== Fast food-mimicking diet versus low-fat diet in male mouse liver after 16 weeks at 22 °C ==

Male mice were fed a fast food-mimicking diet or a low-fat control diet for 16 weeks at standard 22 °C housing. The study reports that this diet produces fully penetrant steatohepatitis.

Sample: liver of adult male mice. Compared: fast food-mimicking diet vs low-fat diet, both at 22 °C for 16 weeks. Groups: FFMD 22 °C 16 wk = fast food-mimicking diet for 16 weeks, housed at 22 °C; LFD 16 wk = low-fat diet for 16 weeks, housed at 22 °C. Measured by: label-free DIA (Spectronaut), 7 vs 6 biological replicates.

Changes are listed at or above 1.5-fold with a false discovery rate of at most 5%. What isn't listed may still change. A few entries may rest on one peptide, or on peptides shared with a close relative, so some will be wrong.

Of 6006 proteins tested, 39 were higher and 9 lower in “FFMD 22 °C 16 wk” than in “LFD 16 wk”.

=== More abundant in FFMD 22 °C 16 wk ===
Cldn12 (Claudin-12): 10-fold, 4/4 agree; Fam228a (Protein FAM228A): 4-fold, 7/7 agree; Stk10 (Serine/threonine-protein kinase 10): 3.8-fold, 7/7 agree; Capg (Macrophage-capping protein): 2.7-fold, 7/7 agree; Lgals3 (Galectin-3): 2.7-fold, 7/7 agree; Hk3 (Hexokinase-3): 2.6-fold, 7/7 agree; Syk (Tyrosine-protein kinase SYK): 2.4-fold, 7/7 agree; Oxct1 (Succinyl-CoA:3-ketoacid coenzyme A transferase 1, mitochondrial): 2.4-fold, 7/7 agree; Lsp1 (Lymphocyte-specific protein 1): 2.2-fold, 7/7 agree; Fabp7 (Fatty acid-binding protein, brain): 2.1-fold, 7/7 agree; Vnn1 (Pantetheinase): 2-fold, 7/7 agree; Iqgap1 (Ras GTPase-activating-like protein IQGAP1): 1.9-fold, 7/7 agree; Fcer1g (High affinity immunoglobulin epsilon receptor subunit gamma): 1.9-fold, 7/7 agree; Rac2 (Ras-related C3 botulinum toxin substrate 2): 1.9-fold, 7/7 agree; Fermt3 (Fermitin family homolog 3): 1.9-fold, 7/7 agree; Itgb2 (Integrin beta-2): 1.9-fold, 7/7 agree; Kctd12 (BTB/POZ domain-containing protein KCTD12): 1.8-fold, 7/7 agree; Coro1a (Coronin-1A): 1.8-fold, 7/7 agree; C1qa (Complement C1q subcomponent subunit A): 1.8-fold, 7/7 agree; Aldh3a2 (Aldehyde dehydrogenase family 3 member A2): 1.8-fold, 7/7 agree; Ifi211 (Interferon-activable protein 211): 1.8-fold, 7/7 agree; Niban1 (Protein Niban 1): 1.8-fold, 7/7 agree; Cyp2c37 (Cytochrome P450 2C37): 1.8-fold, 7/7 agree; Cybb (NADPH oxidase 2): 1.8-fold, 7/7 agree; Pkm (Pyruvate kinase PKM): 1.8-fold, 7/7 agree; Cd5l (CD5 antigen-like): 1.8-fold, 7/7 agree; Rdh16 (Retinol dehydrogenase 16): 1.7-fold, 7/7 agree; Acaa1a (3-ketoacyl-CoA thiolase A, peroxisomal): 1.7-fold, 7/7 agree; Gnpda1 (Glucosamine-6-phosphate deaminase 1): 1.7-fold, 7/7 agree; Abcd1 (ATP-binding cassette sub-family D member 1): 1.6-fold, 7/7 agree.
Acot9 (Acyl-coenzyme A thioesterase 9, mitochondrial): 1.6-fold, 7/7 agree; Hcls1 (Hematopoietic lineage cell-specific protein): 1.6-fold, 7/7 agree; Mpeg1 (Macrophage-expressed gene 1 protein): 1.6-fold, 7/7 agree; Me2 (NAD-dependent malic enzyme, mitochondrial): 1.6-fold, 7/7 agree; Ckb (Creatine kinase B-type): 1.6-fold, 7/7 agree; Plod1 (Procollagen-lysine,2-oxoglutarate 5-dioxygenase 1): 1.6-fold, 7/7 agree; Lyz2 (Lysozyme C-2): 1.5-fold, 7/7 agree; Abhd12 (Lysophosphatidylserine lipase ABHD12): 1.5-fold, 7/7 agree; Vat1 (Synaptic vesicle membrane protein VAT-1 homolog): 1.5-fold, 7/7 agree.

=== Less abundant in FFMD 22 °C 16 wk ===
Plxna1 (Plexin-A1): 8.3-fold, 4/4 agree; Cnrip1 (CB1 cannabinoid receptor-interacting protein 1): 3.6-fold, 6/6 agree; Ftl1 (Ferritin light chain 1): 2.4-fold, 7/7 agree; Ago1 (Protein argonaute-1): 1.8-fold, 7/7 agree; Phaf1 (Phagosome assembly factor 1): 1.8-fold, 7/7 agree; Plin5 (Perilipin-5): 1.7-fold, 7/7 agree; Kifap3 (Kinesin-associated protein 3): 1.7-fold, 7/7 agree; Fdps (Farnesyl pyrophosphate synthase): 1.6-fold, 7/7 agree; Numbl (Numb-like protein): 1.6-fold, 7/7 agree.

Many increased proteins belong to myeloid immune cells (galectin-3, SYK, Itgb2, Fcer1g, Coro1a, NADPH oxidase 2, C1qa, Cd5l), pointing to more macrophages in the inflamed liver. Peroxisomal thiolase Acaa1a and pantetheinase (Vnn1), both fatty-acid-responsive PPARα targets, also rise.